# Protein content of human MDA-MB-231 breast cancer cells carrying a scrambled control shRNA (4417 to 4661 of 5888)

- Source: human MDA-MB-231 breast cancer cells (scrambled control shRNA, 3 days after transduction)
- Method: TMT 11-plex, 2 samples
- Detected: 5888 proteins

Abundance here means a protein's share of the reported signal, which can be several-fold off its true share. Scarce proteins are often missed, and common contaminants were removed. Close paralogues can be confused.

Trafficking protein particle complex subunit 6B (TRAPPC6B) [Q86SZ2]: 20 ppm; Trafficking protein particle complex subunit 8 (TRAPPC8) [Q9Y2L5]: 20 ppm; N-acetylglucosamine-1-phosphotransferase subunit gamma (GNPTG) [Q9UJJ9]: 20 ppm; AFG1-like ATPase (AFG1L) [Q8WV93]: 20 ppm; DNA topoisomerase 3-beta-1 (TOP3B) [O95985]: 20 ppm; NAD(P)H oxidoreductase RTN4IP1, mitochondrial (RTN4IP1) [Q8WWV3]: 20 ppm; Protein KHNYN (KHNYN) [O15037]: 20 ppm; Ragulator complex protein LAMTOR2 (LAMTOR2) [Q9Y2Q5]: 20 ppm.
Tyrosyl-DNA phosphodiesterase 2 (TDP2) [O95551]: 20 ppm; WAP four-disulfide core domain protein 2 (WFDC2) [Q14508]: 20 ppm; DnaJ homolog subfamily C member 17 (DNAJC17) [Q9NVM6]: 20 ppm; Glucosamine-6-phosphate deaminase 2 (GNPDA2) [Q8TDQ7]: 20 ppm; Exonuclease 1 (EXO1) [Q9UQ84]: 20 ppm; RNA polymerase II subunit A C-terminal domain phosphatase (CTDP1) [Q9Y5B0]: 20 ppm; tRNA (uracil-5-)-methyltransferase homolog A (TRMT2A) [Q8IZ69]: 20 ppm; Propionyl-CoA carboxylase beta chain, mitochondrial (PCCB) [P05166]: 20 ppm.
BTB/POZ domain-containing protein KCTD9 (KCTD9) [Q7L273]: 20 ppm; Chromodomain-helicase-DNA-binding protein 8 (CHD8) [Q9HCK8]: 20 ppm; ADP-dependent glucokinase (ADPGK) [Q9BRR6]: 20 ppm; Histone H1.1 (H1-1) [Q02539]: 20 ppm; Cytochrome b-c1 complex subunit 9 (UQCR10) [Q9UDW1]: 20 ppm; Prostaglandin E synthase (PTGES) [O14684]: 20 ppm; Growth arrest-specific protein 6 (GAS6) [Q14393]: 20 ppm; Ubiquitin carboxyl-terminal hydrolase isozyme L1 (UCHL1) [P09936]: 20 ppm.
Spindle and kinetochore-associated protein 2 (SKA2) [Q8WVK7]: 20 ppm; COMM domain-containing protein 6 (COMMD6) [Q7Z4G1]: 20 ppm; Protein HEG homolog 1 (HEG1) [Q9ULI3]: 20 ppm; Glycosaminoglycan xylosylkinase (FAM20B) [O75063]: 20 ppm; CDK5 regulatory subunit-associated protein 2 (CDK5RAP2) [Q96SN8]: 20 ppm; 5'-nucleotidase domain-containing protein 2 (NT5DC2) [Q9H857]: 20 ppm; Heat shock protein beta-8 (HSPB8) [Q9UJY1]: 20 ppm; ERI1 exoribonuclease 3 (ERI3) [O43414]: 20 ppm.
Vacuolar protein sorting-associated protein 53 homolog (VPS53) [Q5VIR6]: 20 ppm; Large ribosomal subunit protein mL54 (MRPL54) [Q6P161]: 20 ppm; Heme oxygenase 1 (HMOX1) [P09601]: 20 ppm; FAST kinase domain-containing protein 4 (TBRG4) [Q969Z0]: 20 ppm; Ribonuclease P protein subunit p29 (POP4) [O95707]: 20 ppm; Glucocorticoid modulatory element-binding protein 1 (GMEB1) [Q9Y692]: 20 ppm; Beta-1,3-glucosyltransferase (B3GLCT) [Q6Y288]: 20 ppm; Centrosomal protein 43 (CEP43) [O95684]: 20 ppm.
Myosin light chain 1/3, skeletal muscle isoform (MYL1) [P05976]: 20 ppm; [F-actin]-monooxygenase MICAL1 (MICAL1) [Q8TDZ2]: 20 ppm; Mediator of RNA polymerase II transcription subunit 6 (MED6) [O75586]: 20 ppm; U5 small nuclear ribonucleoprotein TSSC4 (TSSC4) [Q9Y5U2]: 19 ppm; Unconventional myosin-Id (MYO1D) [O94832]: 19 ppm; Signal-transducing adaptor protein 2 (STAP2) [Q9UGK3]: 19 ppm; CUGBP Elav-like family member 2 (CELF2) [O95319]: 19 ppm; EKC/KEOPS complex subunit TP53RK (TP53RK) [Q96S44]: 19 ppm.
Proline-rich protein 3 (PRR3) [P79522]: 19 ppm; Peptidyl-tRNA hydrolase (PTRH1) [Q86Y79]: 19 ppm; Mitogen-activated protein kinase 8 (MAPK8) [P45983]: 19 ppm; FAD synthase (FLAD1) [Q8NFF5]: 19 ppm; Sorting nexin-24 (SNX24) [Q9Y343]: 19 ppm; Periphilin-1 (PPHLN1) [Q8NEY8]: 19 ppm; Transcription initiation factor IIA subunit 1 (GTF2A1) [P52655]: 19 ppm; Large ribosomal subunit protein mL48 (MRPL48) [Q96GC5]: 19 ppm.
Prostaglandin reductase 3 (PTGR3) [Q8N4Q0]: 19 ppm; ADP-ribosylation factor-like protein 8A (ARL8A) [Q96BM9]: 19 ppm; Nuclear respiratory factor 1 (NRF1) [Q16656]: 19 ppm; Retinal rod rhodopsin-sensitive cGMP 3',5'-cyclic phosphodiesterase subunit delta (PDE6D) [O43924]: 19 ppm; Histone RNA hairpin-binding protein (SLBP) [Q14493]: 19 ppm; A-kinase anchor protein 10, mitochondrial (AKAP10) [O43572]: 19 ppm; Tetratricopeptide repeat protein 17 (TTC17) [Q96AE7]: 19 ppm; Small ribosomal subunit protein bS21m (MRPS21) [P82921]: 19 ppm.
Mitochondrial dicarboxylate carrier (SLC25A10) [Q9UBX3]: 19 ppm; Protein misato homolog 1 (MSTO1) [Q9BUK6]: 19 ppm; MICOS complex subunit MIC26 (APOO) [Q9BUR5]: 19 ppm; FAST kinase domain-containing protein 5, mitochondrial (FASTKD5) [Q7L8L6]: 19 ppm; E3 ubiquitin-protein ligase RNF5 (RNF5) [Q99942]: 19 ppm; Protein SSXT (SS18) [Q15532]: 19 ppm; von Willebrand factor A domain-containing protein 5A (VWA5A) [O00534]: 19 ppm; Pleckstrin homology domain-containing family F member 2 (PLEKHF2) [Q9H8W4]: 19 ppm.
DNA topoisomerase 3-alpha (TOP3A) [Q13472]: 19 ppm; Epsin-2 (EPN2) [O95208]: 19 ppm; Serum response factor (SRF) [P11831]: 19 ppm; NADP-dependent malic enzyme, mitochondrial (ME3) [Q16798]: 19 ppm; Ashwin (C2orf49) [Q9BVC5]: 19 ppm; Ral guanine nucleotide dissociation stimulator-like 2 (RGL2) [O15211]: 19 ppm; RAC-beta serine/threonine-protein kinase (AKT2) [P31751]: 19 ppm; B-cell CLL/lymphoma 7 protein family member C (BCL7C) [Q8WUZ0]: 19 ppm.
Ubiquitin-conjugating enzyme E2 B (UBE2B) [P63146]: 19 ppm; Splicing factor Cactin (CACTIN) [Q8WUQ7]: 19 ppm; Phosphatase and actin regulator 4 (PHACTR4) [Q8IZ21]: 19 ppm; Ankyrin repeat domain-containing protein 50 (ANKRD50) [Q9ULJ7]: 19 ppm; Tubulin beta-4A chain (TUBB4A) [P04350]: 19 ppm; Protein TANC1 (TANC1) [Q9C0D5]: 19 ppm; Ubiquitin carboxyl-terminal hydrolase 3 (USP3) [Q9Y6I4]: 19 ppm; StAR-related lipid transfer protein 9 (STARD9) [Q9P2P6]: 19 ppm.
Protein arginine N-methyltransferase 3 (PRMT3) [O60678]: 19 ppm; Mitochondrial intermediate peptidase (MIPEP) [Q99797]: 19 ppm; Phosphomannomutase 1 (PMM1) [Q92871]: 19 ppm; Multiple inositol polyphosphate phosphatase 1 (MINPP1) [Q9UNW1]: 19 ppm; Histone-lysine N-methyltransferase SETD2 (SETD2) [Q9BYW2]: 19 ppm; COMM domain-containing protein 10 (COMMD10) [Q9Y6G5]: 19 ppm; Uncharacterized protein CXorf38 (CXorf38) [Q8TB03]: 19 ppm; Caspase recruitment domain-containing protein 19 (CARD19) [Q96LW7]: 19 ppm.
BCL11 transcription factor A (BCL11A) [Q9H165]: 19 ppm; Serine/threonine-protein kinase MRCK gamma (CDC42BPG) [Q6DT37]: 19 ppm; Magnesium-dependent phosphatase 1 (MDP1) [Q86V88]: 19 ppm; NF-kappa-B inhibitor-interacting Ras-like protein 1 (NKIRAS1) [Q9NYS0]: 19 ppm; GPI-anchor transamidase component PIGT (PIGT) [Q969N2]: 19 ppm; Zinc transporter ZIP6 (SLC39A6) [Q13433]: 19 ppm; Phosphatidylinositol 4-kinase beta (PI4KB) [Q9UBF8]: 19 ppm; Ecotropic viral integration site 5 protein homolog (EVI5) [O60447]: 19 ppm.
F-box only protein 30 (FBXO30) [Q8TB52]: 19 ppm; Mitochondrial import receptor subunit TOM7 homolog (TOMM7) [Q9P0U1]: 18 ppm; Ribosome-releasing factor 2, mitochondrial (GFM2) [Q969S9]: 18 ppm; Phosphatidate phosphatase LPIN1 (LPIN1) [Q14693]: 18 ppm; Protein canopy homolog 4 (CNPY4) [Q8N129]: 18 ppm; Large ribosomal subunit protein bL28m (MRPL28) [Q13084]: 18 ppm; Dehydrogenase/reductase SDR family member 11 (DHRS11) [Q6UWP2]: 18 ppm; Zinc finger CCCH-type antiviral protein 1-like (ZC3HAV1L) [Q96H79]: 18 ppm.
Copine-2 (CPNE2) [Q96FN4]: 18 ppm; NAD kinase (NADK) [O95544]: 18 ppm; RUN and FYVE domain-containing protein 2 (RUFY2) [Q8WXA3]: 18 ppm; Mesoderm induction early response protein 1 (MIER1) [Q8N108]: 18 ppm; Rab GTPase-activating protein 1-like, isoform 10 (RABGAP1L) [B7ZAP0]: 18 ppm; Dehydrogenase/reductase SDR family member 2, mitochondrial (DHRS2) [Q13268]: 18 ppm; Cysteine-rich protein 1 (CRIP1) [P50238]: 18 ppm; Tetratricopeptide repeat protein 19, mitochondrial (TTC19) [Q6DKK2]: 18 ppm.
Integrator complex subunit 9 (INTS9) [Q9NV88]: 18 ppm; Inositol polyphosphate-4-phosphatase type I A (INPP4A) [Q96PE3]: 18 ppm; Septin-6 (SEPTIN6) [Q14141]: 18 ppm; Ankyrin repeat domain-containing protein 27 (ANKRD27) [Q96NW4]: 18 ppm; Mediator of RNA polymerase II transcription subunit 8 (MED8) [Q96G25]: 18 ppm; Chromatin modification-related protein MEAF6 (MEAF6) [Q9HAF1]: 18 ppm; Ribosomal biogenesis factor (RBIS) [Q8N0T1]: 18 ppm; UPF0235 protein C15orf40 (C15orf40) [Q8WUR7]: 18 ppm.
E3 ubiquitin-protein ligase TRIM22 (TRIM22) [Q8IYM9]: 18 ppm; Spectrin beta chain, non-erythrocytic 4 (SPTBN4) [Q9H254]: 18 ppm; Glycolipid transfer protein (GLTP) [Q9NZD2]: 18 ppm; Small kinetochore-associated protein (KNSTRN) [Q9Y448]: 18 ppm; Trichoplein keratin filament-binding protein (TCHP) [Q9BT92]: 18 ppm; Transmembrane emp24 domain-containing protein 1 (TMED1) [Q13445]: 18 ppm; HEAT repeat-containing protein 3 (HEATR3) [Q7Z4Q2]: 18 ppm; Kinesin light chain 3 (KLC3) [Q6P597]: 18 ppm.
Sorting nexin-8 (SNX8) [Q9Y5X2]: 18 ppm; Metaxin-1 (MTX1) [Q13505]: 18 ppm; Guanine nucleotide-binding protein subunit beta-like protein 1 (GNB1L) [Q9BYB4]: 18 ppm; Gem-associated protein 8 (GEMIN8) [Q9NWZ8]: 18 ppm; E3 ubiquitin-protein ligase NEDD4 (NEDD4) [P46934]: 18 ppm; Lysine-specific demethylase 2A (KDM2A) [Q9Y2K7]: 18 ppm; Serine/threonine-protein phosphatase 2A 56 kDa regulatory subunit epsilon isoform (PPP2R5E) [Q16537]: 18 ppm; Exportin-T (XPOT) [O43592]: 18 ppm.
Metastasis-suppressor KiSS-1 (KISS1) [Q15726]: 18 ppm; COMM domain-containing protein 2 (COMMD2) [Q86X83]: 18 ppm; Histone-lysine N-methyltransferase NSD3 (NSD3) [Q9BZ95]: 18 ppm; CCR4-NOT transcription complex subunit 4 (CNOT4) [O95628]: 18 ppm; TIMELESS-interacting protein (TIPIN) [Q9BVW5]: 18 ppm; Nucleosome-remodeling factor subunit BPTF (BPTF) [Q12830]: 18 ppm; Extracellular matrix protein 1 (ECM1) [Q16610]: 18 ppm; Small COPII coat GTPase SAR1B (SAR1B) [Q9Y6B6]: 18 ppm.
Hyaluronan mediated motility receptor (HMMR) [O75330]: 18 ppm; Tetraspanin-14 (TSPAN14) [Q8NG11]: 18 ppm; Adenosine 5'-monophosphoramidase HINT3 (HINT3) [Q9NQE9]: 18 ppm; Collagen alpha-1(VIII) chain (COL8A1) [P27658]: 18 ppm; General transcription factor 3C polypeptide 5 (GTF3C5) [Q9Y5Q8]: 18 ppm; Dynein light chain 2, cytoplasmic (DYNLL2) [Q96FJ2]: 18 ppm; GPI-anchor transamidase component PIGS (PIGS) [Q96S52]: 18 ppm; Tissue alpha-L-fucosidase (FUCA1) [P04066]: 18 ppm.
Uridine-cytidine kinase-like 1 (UCKL1) [Q9NWZ5]: 18 ppm; Interleukin-1 receptor-associated kinase 4 (IRAK4) [Q9NWZ3]: 18 ppm; Shugoshin 1 (SGO1) [Q5FBB7]: 18 ppm; Proteolipid protein 2 (PLP2) [Q04941]: 18 ppm; Mitochondrial chaperone BCS1 (BCS1L) [Q9Y276]: 18 ppm; Gamma-interferon-inducible lysosomal thiol reductase (IFI30) [P13284]: 18 ppm; Rabenosyn-5 (RBSN) [Q9H1K0]: 18 ppm; Transcription elongation factor A protein-like 1 (TCEAL1) [Q15170]: 18 ppm.
Epimerase family protein SDR39U1 (SDR39U1) [Q9NRG7]: 18 ppm; Tetratricopeptide repeat protein 27 (TTC27) [Q6P3X3]: 18 ppm; REST corepressor 3 (RCOR3) [Q9P2K3]: 18 ppm; BTB/POZ domain-containing protein KCTD14 (KCTD14) [Q9BQ13]: 18 ppm; CCR4-NOT transcription complex subunit 11 (CNOT11) [Q9UKZ1]: 18 ppm; DNA-directed RNA polymerase III subunit RPC2 (POLR3B) [Q9NW08]: 17 ppm; Plakophilin-4 (PKP4) [Q99569]: 17 ppm; Ubiquitin carboxyl-terminal hydrolase 48 (USP48) [Q86UV5]: 17 ppm.
Gamma-aminobutyric acid receptor-associated protein-like 2 (GABARAPL2) [P60520]: 17 ppm; Formin-like protein 3 (FMNL3) [Q8IVF7]: 17 ppm; Fibrillin-1 (FBN1) [P35555]: 17 ppm; Ribosome quality control complex subunit TCF25 (TCF25) [Q9BQ70]: 17 ppm; Protein DPCD (DPCD) [Q9BVM2]: 17 ppm; TBC1 domain family member 10A (TBC1D10A) [Q9BXI6]: 17 ppm; Zinc-regulated GTPase metalloprotein activator 1B (ZNG1B) [Q8IUF1]: 17 ppm; Bis(5'-adenosyl)-triphosphatase (FHIT) [P49789]: 17 ppm.
Protein EVI2B (EVI2B) [P34910]: 17 ppm; Interleukin-1 receptor-associated kinase 1 (IRAK1) [P51617]: 17 ppm; ERBB receptor feedback inhibitor 1 (ERRFI1) [Q9UJM3]: 17 ppm; Deoxyguanosine kinase, mitochondrial (DGUOK) [Q16854]: 17 ppm; WAS/WASL-interacting protein family member 1 (WIPF1) [O43516]: 17 ppm; Intraflagellar transport protein 20 homolog (IFT20) [Q8IY31]: 17 ppm; Translation initiation factor eIF2 assembly protein (CDC123) [O75794]: 17 ppm; Transmembrane protein 192 (TMEM192) [Q8IY95]: 17 ppm.
Nucleolar complex protein 4 homolog (NOC4L) [Q9BVI4]: 17 ppm; Nucleolus and neural progenitor protein (NEPRO) [Q6NW34]: 17 ppm; Zinc finger and BTB domain-containing protein 11 (ZBTB11) [O95625]: 17 ppm; Elafin (PI3) [P19957]: 17 ppm; Ras-related GTP-binding protein B (RRAGB) [Q5VZM2]: 17 ppm; Exocyst complex component 6 (EXOC6) [Q8TAG9]: 17 ppm; Protein IMPACT (IMPACT) [Q9P2X3]: 17 ppm; Mitochondrial ribosome-associated GTPase 1 (MTG1) [Q9BT17]: 17 ppm.
PHD finger protein 14 (PHF14) [O94880]: 17 ppm; SH3 and PX domain-containing protein 2A (SH3PXD2A) [Q5TCZ1]: 17 ppm; Unconventional myosin-If (MYO1F) [O00160]: 17 ppm; Trafficking protein particle complex subunit 1 (TRAPPC1) [Q9Y5R8]: 17 ppm; Ubiquitin-conjugating enzyme E2 A (UBE2A) [P49459]: 17 ppm; Regulator of MON1-CCZ1 complex (RMC1) [Q96DM3]: 17 ppm; Inhibitor of growth protein 4 (ING4) [Q9UNL4]: 17 ppm; RAB6-interacting golgin (GORAB) [Q5T7V8]: 17 ppm.
Transmembrane emp24 domain-containing protein 5 (TMED5) [Q9Y3A6]: 17 ppm; Rab-like protein 6 (RABL6) [Q3YEC7]: 17 ppm; Zinc finger protein 346 (ZNF346) [Q9UL40]: 17 ppm; Mediator of RNA polymerase II transcription subunit 29 (MED29) [Q9NX70]: 17 ppm; E3 ubiquitin-protein ligase HECTD3 (HECTD3) [Q5T447]: 17 ppm; Trafficking protein particle complex subunit 4 (TRAPPC4) [Q9Y296]: 17 ppm; Multiple myeloma tumor-associated protein 2 (MMTAG2) [Q9BU76]: 17 ppm; Large ribosomal subunit protein bL34m (MRPL34) [Q9BQ48]: 17 ppm.
Intermediate conductance calcium-activated potassium channel protein 4 (KCNN4) [O15554]: 17 ppm; Roundabout homolog 1 (ROBO1) [Q9Y6N7]: 17 ppm; Fos-related antigen 2 (FOSL2) [P15408]: 17 ppm; Histone-lysine N-methyltransferase MECOM (MECOM) [Q03112]: 17 ppm; Beta-glucuronidase (GUSB) [P08236]: 17 ppm; Mediator of RNA polymerase II transcription subunit 27 (MED27) [Q6P2C8]: 17 ppm; Pumilio homolog 2 (PUM2) [Q8TB72]: 17 ppm; RING-box protein 2 (RNF7) [Q9UBF6]: 17 ppm.
Arylsulfatase A (ARSA) [P15289]: 17 ppm; Tonsoku-like protein (TONSL) [Q96HA7]: 17 ppm; Collagen alpha-2(VI) chain (COL6A2) [P12110]: 17 ppm; CDK2-associated and cullin domain-containing protein 1 (CACUL1) [Q86Y37]: 17 ppm; DNA-directed RNA polymerase III subunit RPC1 (POLR3A) [O14802]: 17 ppm; Transcription intermediary factor 1-alpha (TRIM24) [O15164]: 17 ppm; Proteasome assembly chaperone 4 (PSMG4) [Q5JS54]: 17 ppm; B-cell lymphoma 3 protein (BCL3) [P20749]: 17 ppm.
Polyadenylate-binding protein-interacting protein 1 (PAIP1) [Q9H074]: 17 ppm; Proline-rich protein PRCC (PRCC) [Q92733]: 17 ppm; mRNA-decapping enzyme 1A (DCP1A) [Q9NPI6]: 17 ppm; Serine/threonine-protein phosphatase 2A regulatory subunit B'' subunit alpha (PPP2R3A) [Q06190]: 17 ppm; Lysosome membrane protein 2 (SCARB2) [Q14108]: 17 ppm; Polyamine-modulated factor 1 (PMF1) [Q6P1K2]: 17 ppm; Leukocyte receptor cluster member 8 (LENG8) [Q96PV6]: 17 ppm; Ubiquitin-conjugating enzyme E2 S (UBE2S) [Q16763]: 17 ppm.
TSC22 domain family protein 1 (TSC22D1) [Q15714]: 16 ppm; Acyl-CoA-binding domain-containing protein 7 (ACBD7) [Q8N6N7]: 16 ppm; Programmed cell death protein 2-like (PDCD2L) [Q9BRP1]: 16 ppm; EKC/KEOPS complex subunit TPRKB (TPRKB) [Q9Y3C4]: 16 ppm; Ankyrin repeat domain-containing protein SOWAHC (SOWAHC) [Q53LP3]: 16 ppm.